## GAPDH, Glyceraldehyde-3-phosphate dehydrogenase in Homo sapiens [P04406] (entries 1 to 282 of 1695)

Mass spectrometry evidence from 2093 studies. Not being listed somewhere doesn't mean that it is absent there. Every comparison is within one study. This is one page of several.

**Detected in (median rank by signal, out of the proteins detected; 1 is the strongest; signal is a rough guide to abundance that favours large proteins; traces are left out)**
- HEK293 Flp-In cells | rank 1 of 8400 (1 study)
- mammary xenograft tumor (Homo sapiens with Mus musculus) | rank 1 of 8100 (1 study)
- 293T cells (Homo sapiens with Severe acute respiratory syndrome coronavirus 2) | rank 1 of 7600 (1 study)
- placenta barrier model | rank 1 of 7000 (1 study)
- SCaBER cells | rank 1 of 5400 (1 study)
- Ishikawa cells | rank 1 of 5400 (2 studies)
- LM3 cells | rank 1 of 5300 (1 study)
- NT2-D1 cells | rank 1 of 4800 (1 study)
- lung microvascular endothelial cells | rank 1 of 4600 (1 study)
- HCC1937 cells | rank 1 of 4100 (1 study)
- stem cell-derived cardiomyocyte aggregates | rank 1 of 4000 (1 study)
- PeTa cells | rank 1 of 3700 (1 study)
- SeAx cells | rank 1 of 3500 (1 study)
- 2102Ep cells | rank 1 of 3200 (1 study)
- DU145 cells | rank 2 of 6200 (2 studies, 1 to 2)
- LS180 cells | rank 2 of 11000 (1 study)
- intrahepatic cholangiocarcinoma cell lines | rank 1 of 2700 (1 study)
- RD cells (Homo sapiens with Enterovirus A71) | rank 1 of 2600 (1 study)
- UMRC-2 cells | rank 1 of 2400 (1 study)
- OPM-2 cells | rank 2 of 8100 (1 study)
- Ewing sarcoma cells | rank 2 of 7300 (1 study)
- B-ALL cells | rank 1 of 1800 (1 study)
- WM239A cells | rank 2 of 7200 (1 study)
- metastatic pancreatic ductal adenocarcinoma tumor | rank 2 of 7000 (1 study)
- H292 cells | rank 1 of 1700 (1 study)
- prefrontal cortex | rank 1 of 1600 (3 studies, 1 to 18)
- Huh7 cells (Homo sapiens with SARS coronavirus) | rank 2 of 6500 (1 study)
- U1 cells (Homo sapiens with Human immunodeficiency virus 1) | rank 2 of 6400 (1 study)
- KG-1a cells | rank 2 of 6000 (1 study)
- A673 cells | rank 2 of 5900 (2 studies, 1 to 3)
- HCCLM3 cells | rank 2 of 5800 (1 study)
- PL-21 cells | rank 2 of 5700 (1 study)
- A549-ACE2 cells (Homo sapiens with Severe acute respiratory syndrome-related coronavirus) | rank 2 of 5700 (1 study)
- MDA-MB-231-LM2 cells | rank 2 of 5600 (1 study)
- intestinal epithelial cell monolayers | rank 2 of 5500 (1 study)
- Panc 10.05 cells | rank 2 of 5500 (1 study)
- HBEC3-KT cells | rank 2 of 4600 (1 study)
- MUTZ-3 cells | rank 2 of 4200 (1 study)
- retina | rank 2 of 4100 (2 studies, 1 to 3)
- lymphoma cell lines | rank 3 of 9100 (1 study)
- SW1463 cells | rank 3 of 8600 (1 study)
- endothelial colony forming cells | rank 3 of 8300 (1 study)
- LS1034 cells | rank 3 of 7900 (1 study)
- NCI-H23 cells | rank 2 of 5400 (2 studies, 1 to 4)
- H4 neuroglioma cells | rank 2 of 3500 (1 study)
- ACHN cells | rank 2 of 3400 (1 study)
- NCI-H1650 cells | rank 2 of 3300 (1 study)
- JSQ-3 cells | rank 2 of 3300 (1 study)
- neural retina | rank 1 of 810 (1 study)
- neuroepithelial stem cells | rank 2 of 3200 (1 study)
- retinal pigment epithelium | rank 3 of 7100 (1 study)
- NCI-H838 cells | rank 2 of 3100 (1 study)
- LS174T cells | rank 2 of 4700 (2 studies, 1 to 4)
- UPMM2 cells | rank 2 of 3000 (1 study)
- LPS141 cells | rank 3 of 6600 (1 study)
- patient-derived tumoroids | rank 3 of 6600 (1 study)
- medulla oblongata | rank 2 of 2900 (1 study)
- epithelial cells | rank 2 of 2900 (1 study)
- intestinal organoid monolayers (Homo sapiens with microbial community) | rank 3 of 6300 (1 study)
- DLD-1 cells | rank 2 of 4200 (8 studies, middle half 2 to 4)
- HUVEC-CS cells | rank 3 of 5900 (1 study)
- OCI-AML5 cells | rank 3 of 5900 (1 study)
- UT-7 cells | rank 3 of 5900 (1 study)
- ACH-3P cells | rank 2 of 2600 (1 study)
- double-positive cells | rank 3 of 5800 (1 study)
- neurons | rank 3 of 5800 (1 study)
- DKFZ-BT66 cells | rank 3 of 5700 (1 study)
- SD-1 cells | rank 3 of 5700 (1 study)
- HPDE cells | rank 2 of 2500 (1 study)
- DKFZ-BT40 cells | rank 3 of 5600 (1 study)
- NCI-H2030 cells | rank 3 of 5600 (2 studies)
- A375 cells | rank 3 of 5600 (16 studies, middle half 2 to 8)
- SK-BR-3 cells | rank 3 of 5600 (3 studies, 2 to 19)
- PNT1A cells | rank 3 of 5300 (1 study)
- hTERT-BJ-5ta fibroblasts | rank 2 of 2300 (1 study)
- H4 cells | rank 3 of 5100 (1 study)
- C1R cells | rank 2 of 2200 (1 study)
- CaOV3 cells | rank 3 of 5000 (1 study)
- HT-1080 cells | rank 3 of 5000 (5 studies, 2 to 9)
- bone marrow leukemic blasts | rank 2 of 2200 (1 study)
- lung endothelial cells | rank 4 of 8500 (1 study)
- cardiac endothelial cells | rank 4 of 8400 (1 study)
- blood outgrowth endothelial cells | rank 4 of 8300 (1 study)
- Caco-2 cells | rank 3 of 4500 (7 studies, 1 to 130)
- HEK293A cells | rank 3 of 4400 (1 study)
- DAOY cells | rank 4 of 5900 (2 studies, 2 to 5)
- Flp-In 293 cells | rank 4 of 7700 (1 study)
- iPSC-derived retinal pigment epithelium | rank 4 of 7600 (1 study)
- cholangiocytes | rank 4 of 7500 (1 study)
- MDA-MB-415 cells | rank 3 of 4000 (1 study)
- pancreatic stellate cells | rank 2 of 2600 (2 studies, 1 to 4)
- iPSC-derived endothelial cells | rank 4 of 6700 (1 study)
- mature monocyte-derived dendritic cells (Homo sapiens with human herpesvirus 1) | rank 3 of 3800 (1 study)
- OECM-1 cells | rank 4 of 6700 (1 study)
- MDA-MB-436 cells | rank 2 of 1600 (1 study)
- pericytes | rank 4 of 6500 (1 study)
- enteroids | rank 4 of 6300 (1 study)
- choroid plexus organoids | rank 4 of 6300 (1 study)
- KG-1 cells | rank 4 of 6000 (1 study)
- SW48 cells | rank 3 of 3400 (1 study)
- iPSC-derived neural stem cells | rank 2 of 1500 (1 study)
- iPSC-derived neural stem cells (Homo sapiens with Dengue virus) | rank 2 of 1500 (1 study)
- HMEC-1 cells | rank 3 of 3300 (1 study)
- ECRF24 cells | rank 3 of 3300 (1 study)
- SIG-M5 cells | rank 4 of 5800 (1 study)
- ME-1 cells | rank 4 of 5800 (1 study)
- IMR-32 cells | rank 3 of 3200 (1 study)
- Jurkat cells | rank 4 of 5600 (19 studies, middle half 2 to 6)
- MDA-MB-468 cells | rank 4 of 5600 (5 studies, 1 to 14)
- JeKo-1 cells | rank 4 of 5500 (1 study)
- SK-MEL-28 cells | rank 4 of 7000 (2 studies, 3 to 6)
- brain endothelial cells | rank 5 of 8500 (1 study)
- kidney endothelial cells | rank 5 of 8500 (1 study)
- liver endothelial cells | rank 5 of 8400 (1 study)
- HFF-1 cells (Homo sapiens with Monkeypox virus) | rank 3 of 3000 (1 study)
- 293T cells | rank 4 of 5400 (2 studies, 3 to 5)
- Caki-2 cells | rank 2 of 2100 (2 studies, 2 to 3)
- RPE1 cells | rank 3 of 3000 (6 studies, 1 to 13)
- granulosa cells | rank 4 of 4000 (4 studies, 2 to 50)
- OCI cells | rank 3 of 2900 (1 study)
- MIA PaCa-2 cells | rank 4 of 5100 (13 studies, middle half 3 to 10)
- SK-MEL-147 cells | rank 5 of 8000 (1 study)
- 22Rv1 cells | rank 4 of 5100 (9 studies, middle half 3 to 9)
- MV4-11 cells | rank 4 of 6300 (6 studies, 2 to 2000)
- HMy2.C1R cells | rank 5 of 7700 (1 study)
- dentate gyrus | rank 4 of 4900 (1 study)
- SK-N-BE(2)-C cells | rank 4 of 4700 (1 study)
- SK-MEL-239 cells | rank 4 of 4700 (1 study)
- KMS-34 cells | rank 4 of 4700 (1 study)
- BT-474 cells | rank 4 of 5800 (4 studies, 2 to 11)
- HCC827 cells | rank 4 of 4500 (2 studies, 1 to 7)
- Ramos cells | rank 4 of 4500 (5 studies, 1 to 6)
- CD34+ hematopoietic stem/progenitor cells | rank 5 of 7000 (1 study)
- MOLT-4 cells | rank 4 of 5600 (2 studies, 4 to 5)
- iPSC-derived cardiomyocyte differentiation culture | rank 4 of 4400 (1 study)
- BE(2)-C cells | rank 4 of 5400 (2 studies, 2 to 7)
- Hs 766T cells | rank 3 of 2400 (2 studies, 2 to 4)
- pericytes (Homo sapiens with Human immunodeficiency virus 1 with Severe acute respiratory syndrome coronavirus 2) | rank 5 of 6500 (1 study)
- brainstem | rank 4 of 4000 (1 study)
- NUGC cells | rank 3 of 2200 (1 study)
- MKN cells | rank 3 of 2200 (1 study)
- SiHa cells (Homo sapiens with Human papillomavirus type 16) | rank 4 of 3900 (1 study)
- Caki-1 cells | rank 3 of 2200 (3 studies, 1 to 5)
- PANC-1 and stellate cell co-culture | rank 3 of 2200 (1 study)
- Mast97 cells | rank 6 of 8700 (1 study)
- NB4 cells | rank 4 of 4900 (2 studies, 1 to 8)
- LX-2 cells | rank 6 of 7300 (2 studies, 3 to 8)
- HUVEC | rank 5 of 6000 (7 studies, 4 to 44)
- telencephalic organoids | rank 5 of 5900 (1 study)
- RS4;11 cells | rank 5 of 5800 (1 study)
- ML-2 cells | rank 5 of 5800 (1 study)
- JHOC-5 cells | rank 6 of 6900 (2 studies, 5 to 6)
- LP-1 cells | rank 6 of 8100 (1 study)
- NCI-H292 cells | rank 3 of 2000 (1 study)
- SUM159PT cells | rank 5 of 5600 (6 studies, 2 to 20)
- memory T cells | rank 5 of 5500 (1 study)
- 1321N1 cells | rank 7 of 11000 (1 study)
- frontal cortex | rank 4 of 3500 (6 studies, 1 to 11)
- EA.hy926 cells | rank 6 of 7900 (2 studies)
- naive T cells | rank 5 of 5400 (1 study)
- BLM cells | rank 6 of 7700 (1 study)
- MCF10A cells | rank 4 of 3400 (11 studies, middle half 2 to 12)
- MD55A3 cells | rank 6 of 7700 (1 study)
- hepatic progenitor cells | rank 4 of 3400 (1 study)
- SCC61 cells | rank 4 of 3300 (1 study)
- SQ20B cells | rank 4 of 3200 (1 study)
- NT2 cells | rank 6 of 6100 (2 studies, 5 to 6)
- UPMM3 cells | rank 4 of 3200 (1 study)
- H226 cells | rank 4 of 3100 (1 study)
- U-937 cells | rank 5 of 4900 (7 studies, 2 to 1900)
- cancer cell lines | rank 6 of 6900 (2 studies, 2 to 10)
- cartilage chondrocytes | rank 4 of 3100 (1 study)
- thymus | rank 4 of 3100 (1 study)
- Huh7 cells (Homo sapiens with MERS coronavirus) | rank 6 of 6900 (1 study)
- HFE cells | rank 3 of 1700 (1 study)
- iPSC-derived cardiomyocytes | rank 5 of 4600 (8 studies, middle half 4 to 14)
- SK-MEL-2 cells | rank 6 of 6600 (1 study)
- H9 embryonic stem cells | rank 5 of 4600 (1 study)
- cytotrophoblast progenitor cells | rank 4 of 2900 (1 study)
- medulloblastoma | rank 6 of 7700 (2 studies, 2 to 11)
- NCI-H1975 cells | rank 6 of 5500 (2 studies, 5 to 6)
- 143B cells | rank 5 of 4500 (1 study)
- monocytes (Homo sapiens with Zika virus) | rank 4 of 2800 (1 study)
- MAST109 cells | rank 7 of 8700 (1 study)
- A1847 cells | rank 5 of 4400 (1 study)
- SNU-387 cells | rank 6 of 6300 (2 studies, 2 to 10)
- VCaP cells | rank 6 of 6300 (2 studies)
- pancreatic cancer cells | rank 6 of 6300 (3 studies, 5 to 24)
- aortic endothelial cells | rank 6 of 6100 (2 studies, 4 to 8)
- ovarian clear cell carcinoma cells | rank 6 of 6100 (1 study)
- Huh-7 Lunet cells | rank 4 of 2700 (1 study)
- myoblasts | rank 4 of 2700 (2 studies, 3 to 5)
- WaGa cells (Homo sapiens with Merkel cell polyomavirus) | rank 5 of 4200 (1 study)
- SKM-1 cells | rank 6 of 6000 (1 study)
- OVCAR-8 cells | rank 5 of 4100 (2 studies, 3 to 7)
- right ventricle myocardium | rank 4 of 2600 (1 study)
- PLB-985 cells | rank 6 of 5900 (1 study)
- AML blasts | rank 6 of 5800 (2 studies, 4 to 8)
- MOLM-13 cells | rank 6 of 4800 (4 studies, 3 to 9)
- rectal cancer | rank 5 of 4000 (1 study)
- RMG-1 cells | rank 4 of 2500 (1 study)
- myotubes | rank 4 of 2500 (3 studies, 2 to 7)
- MM.1S cells | rank 6 of 5600 (8 studies, middle half 4 to 12)
- monocyte-derived mature dendritic cells (Homo sapiens with Human alphaherpesvirus 1) | rank 5 of 3900 (1 study)
- LUHMES cells | rank 6 of 4700 (2 studies, 5 to 6)
- BJ fibroblasts | rank 4 of 2500 (1 study)
- monocyte-derived mature dendritic cells (Homo sapiens with Human alphaherpesvirus 2) | rank 5 of 3900 (1 study)
- intervertebral disc (Homo sapiens with Mycobacterium tuberculosis) | rank 3 of 1400 (1 study)
- WM-266-4 cells | rank 4 of 2500 (1 study)
- mature monocyte-derived dendritic cells (Homo sapiens with human herpesvirus 2) | rank 5 of 3800 (1 study)
- mature monocyte-derived dendritic cells | rank 5 of 3800 (1 study)
- temporal lobe | rank 5 of 3800 (1 study)
- HPAC cells | rank 4 of 2400 (3 studies, 3 to 7)
- cerebellum | rank 5 of 3700 (5 studies, 3 to 8)
- dermal fibroblasts | rank 6 of 5300 (10 studies, middle half 4 to 13)
- BT12 cells | rank 4 of 2400 (1 study)
- cardiac organoids | rank 6 of 5200 (2 studies, 4 to 8)
- prostate cancer organoids | rank 7 of 7100 (1 study)
- SNU-C5 cells (Homo sapiens with Escherichia coli) | rank 8 of 9100 (1 study)
- pancreatic neuroendocrine neoplasm | rank 7 of 7000 (1 study)
- QBI-293 cells | rank 7 of 7000 (1 study)
- MCF7-TR cells | rank 3 of 1300 (1 study)
- endometrial stromal cells | rank 3 of 1300 (1 study)
- pancreatic cancer cell lines | rank 5 of 3500 (1 study)
- bone marrow mesenchymal progenitor cells | rank 5 of 3500 (1 study)
- paraganglioma | rank 5 of 3500 (1 study)
- 786-O cells | rank 2 of 550 (3 studies, 1 to 4)
- 3D intestinal model (Homo sapiens with Entamoeba histolytica) | rank 3 of 1200 (1 study)
- SW480 cells | rank 7 of 6700 (8 studies, middle half 4 to 8)
- lentoid bodies | rank 8 of 8700 (1 study)
- brain microvascular endothelial cells | rank 6 of 4900 (5 studies, 4 to 13)
- pericytes (Homo sapiens with Severe acute respiratory syndrome coronavirus 2) | rank 7 of 6500 (1 study)
- myoblasts (Homo sapiens with Zika virus) | rank 5 of 3300 (1 study)
- RERF-LC-KJ cells | rank 5 of 3300 (1 study)
- Flp-In T-REx 293 cells | rank 8 of 8300 (1 study)
- cerebral cortex | rank 6 of 4600 (6 studies, 3 to 37)
- cardiac fibroblasts | rank 5 of 3200 (2 studies, 2 to 8)
- KKU-100 cells | rank 1 of 130 (1 study)
- HCT116 cells | rank 6 of 5400 (32 studies, middle half 4 to 11)
- VL-17A cells | rank 7 of 6100 (1 study)
- SNU-C5 cells | rank 8 of 8000 (1 study)
- LN-229 cells | rank 4 of 2000 (2 studies, 2 to 6)
- olfactory bulb | rank 5 of 3000 (2 studies, 3 to 7)
- dental pulp stem cells | rank 6 of 4400 (1 study)
- SET-2 cells | rank 7 of 5900 (1 study)
- Huh1 cells | rank 7 of 5900 (2 studies, 6 to 8)
- EOL-1 cells | rank 7 of 5900 (1 study)
- iPSC-derived neuronal cells | rank 8 of 7600 (1 study)
- lymphoblastoid cells | rank 6 of 3600 (2 studies, 2 to 9)
- SW620 cells | rank 6 of 5000 (6 studies, 1 to 16)
- gastric cancer cell lines | rank 8 of 7500 (1 study)
- MCF7 cells | rank 6 of 4200 (36 studies, middle half 4 to 10)
- A549-ACE2 cells (Homo sapiens with Severe acute respiratory syndrome coronavirus 2) | rank 7 of 5700 (3 studies, 2 to 18)
- peripheral blood leukemia cells | rank 7 of 5600 (3 studies, 7 to 11)
- OVCAR-3 cells | rank 8 of 7300 (3 studies, 6 to 110)
- A549 cells (Homo sapiens with Human adenovirus C serotype 5) | rank 7 of 5600 (1 study)
- KGN cells | rank 6 of 4100 (3 studies)
- keratinocytes | rank 6 of 4100 (6 studies, 5 to 20)
- SUIT-2 cells | rank 4 of 2300 (2 studies, 4 to 5)
- microglia | rank 8 of 7200 (1 study)
- hESC-derived organoids | rank 8 of 7200 (1 study)
- anterior lens capsule | rank 7 of 5500 (1 study)
- HFF-1 cells | rank 6 of 4700 (4 studies, 1 to 10)
- MKL-1 cells (Homo sapiens with Merkel cell polyomavirus) | rank 6 of 3900 (1 study)
- coronary artery endothelial cells | rank 6 of 3900 (4 studies, 3 to 20)
- monocyte-derived mature dendritic cells | rank 6 of 3900 (1 study)
- KCNR cells | rank 9 of 8700 (1 study)
- ChiPS4 cells | rank 6 of 3900 (1 study)
- RD cells | rank 8 of 7700 (2 studies, 7 to 10)
- occipital cortex | rank 6 of 3800 (1 study)
- neural stem cell spheroids | rank 5 of 2600 (1 study)
- KM12C cells | rank 8 of 6800 (1 study)
- IGROV1 cells | rank 7 of 5200 (1 study)
- iPSC-derived neurons | rank 8 of 6800 (6 studies, 2 to 23)
- LNCaP AI cells | rank 8 of 6700 (1 study)
- KURAMOCHI cells | rank 7 of 5100 (1 study)
- HFF-1 cells (Homo sapiens with Human betaherpesvirus 5) | rank 7 of 5100 (1 study)
- parietal cortex | rank 6 of 3700 (1 study)
- SK-N-BE(2) cells | rank 8 of 6600 (2 studies, 3 to 13)
- CD4+CCR6+ T cells | rank 7 of 5000 (1 study)
- SK-HEP-1 cells | rank 6 of 3600 (1 study)
- NIH:OVCAR-3 cells | rank 7 of 4900 (1 study)